# Rattus norvegicus Splicing factor 3b, subunit 2 (Sf3b2) [D3ZMS1]

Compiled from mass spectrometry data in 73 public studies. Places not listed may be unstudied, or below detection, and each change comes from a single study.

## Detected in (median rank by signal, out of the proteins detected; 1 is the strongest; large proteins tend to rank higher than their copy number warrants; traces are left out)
R28 cells; #97 of 4200 (1 study)
heart primordium; #250 of 7200 (1 study)
thymus; #220 of 3800 (1 study)
INS-1 cells; #280 of 5000 (1 study)
primitive heart tube; #370 of 7100 (1 study)
neurointermediate lobe of pituitary; #530 of 7400 (2 studies, 520 to 530)
astrocytes; #570 of 3700 (1 study)
INS-1E cells; #890 of 6300 (2 studies, 460 to 1300)
NR8383 cells; #870 of 6000 (1 study)
oligodendrocyte precursor cells; #670 of 3400 (1 study)
lung; #990 of 7600 (2 studies, 970 to 1000)
testis; #780 of 4400 (2 studies, 660 to 900)
cardiomyocytes; #820 of 4700 (2 studies, 600 to 1000)
atrial cardiomyocytes; #830 of 4400 (1 study)
prostate; #790 of 3900 (1 study)
cortical neurons; #760 of 3300 (2 studies, 640 to 870)
visual cortex; #600 of 1900 (1 study)
bone marrow mesenchymal stromal cells; #1300 of 7300 (1 study)
ependymal cells; #530 of 1100 (1 study)
submandibular gland; #1100 of 4700 (1 study)
cultured neuronal cells; #1400 of 6300 (1 study)
kidney; #1300 of 5100 (3 studies, 1200 to 1300)
glomerulus; #1400 of 6200 (1 study)
cardiomyocyte-neuron co-culture; #900 of 2500 (1 study)
PC12 cells; #1100 of 3700 (2 studies, 770 to 1500)
spermatids; #1300 of 4200 (1 study)
heart; #1300 of 4400 (5 studies, 660 to 2200)
cerebellum molecular layer; #1400 of 5100 (1 study)
spermatocytes; #1300 of 4300 (1 study)
right atrium; #1500 of 5700 (1 study)
left atrium; #1600 of 5600 (1 study)
RCS cells; #1300 of 3400 (1 study)
skeletal muscle; #1300 of 3400 (1 study)
kidney tubules; #1700 of 5900 (1 study)
colon; #970 of 1800 (1 study)
spinal cord; #1900 of 6700 (2 studies, 1200 to 2600)
heart left ventricle; #1400 of 3400 (3 studies, 1100 to 1800)
left ventricle; #1700 of 5400 (1 study)
Sertoli cells; #1600 of 4400 (1 study)
medial prefrontal cortex; #1600 of 4500 (1 study)
right ventricle; #1800 of 5300 (1 study)
hippocampus; #1700 of 4600 (8 studies, middle half 1300 to 2300)
liver; #1600 of 3600 (6 studies, 1100 to 1800)
medial amygdala; #1800 of 4500 (1 study)
cerebellar white matter; #1900 of 4900 (1 study)
brain; #1900 of 3900 (3 studies, 1500 to 2100)
trigeminal ganglion; #2100 of 4800 (1 study)
frontal cortex; #2600 of 5800 (2 studies, 2200 to 3000)
nucleus accumbens; #2700 of 5900 (2 studies, 1300 to 4000)
cerebral cortex; #2500 of 3900 (1 study)

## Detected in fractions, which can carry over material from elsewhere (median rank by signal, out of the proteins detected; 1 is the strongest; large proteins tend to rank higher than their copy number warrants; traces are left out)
INS-1E cells, membranes; #670 of 9300 (1 study)
forebrain, nucleus; #240 of 850 (1 study)
INS-1E cells, nucleus; #870 of 9300 (1 study)
cardiomyocytes, membranes and myofilaments; #390 of 1500 (1 study)
liver, microsomes; #800 of 5400 (1 study)
L6 myoblasts, membranes; #980 of 6200 (1 study)
INS-1E cells, cytoplasm; #1900 of 6800 (1 study)

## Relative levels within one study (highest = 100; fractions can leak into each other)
testis 100, lung 57, kidney 52, skeletal muscle 42
microvascular fragment spheroids 100, angiotumoroids 67, tumor cell spheroids 36
fractions of INS-1E cells: nucleus 100, membranes 92, whole 41, cytoplasm 25

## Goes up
angiotumoroid (tumor cells plus microvascular fragments) vs tumor cell spheroid — angiotumoroids of primary rat breast tumor cells co-cultured with adipose-derived microvascular fragments in low-attachment culture vs spheroids of primary rat breast tumor cells grown in low-attachment culture — 1.9-fold (n=4)

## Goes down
7-day myotubes vs undifferentiated myoblasts — membrane-enriched fraction of rat L6 myoblast cell line differentiated into myotubes — 1.4-fold (n=3)

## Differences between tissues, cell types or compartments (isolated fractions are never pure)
cytoplasm vs total lysate — Rattus norvegicus INS-1E cells — 2-fold lower (n=3)
membrane fraction vs total lysate — Rattus norvegicus INS-1E cells — 1.8-fold higher (n=3)
nucleus vs total lysate — Rattus norvegicus INS-1E cells — 2.4-fold higher (n=3)
testis vs kidney — Rattus norvegicus — 2-fold higher (n=4)
testis vs liver — Rattus norvegicus — 2-fold higher (n=3)

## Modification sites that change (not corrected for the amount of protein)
S290 phosphorylation (D3ZMS1): hyperosmotic stress vs untreated — differentiated rat L6 myotubes — 2.4-fold higher (n=3)
S292 phosphorylation (D3ZMS1): hyperosmotic stress vs untreated — differentiated rat L6 myotubes — 2.3-fold higher (n=3)
T294 phosphorylation (D3ZMS1): hyperosmotic stress vs untreated — differentiated rat L6 myotubes — 1.8-fold higher (n=3)
T763 phosphorylation (D3ZMS1): myocardial hypertrophy and fibrosis model vs control — rat cardiac cells in an in vitro model of myocardial hypertrophy and fibrosis — 1.7-fold lower (n=3)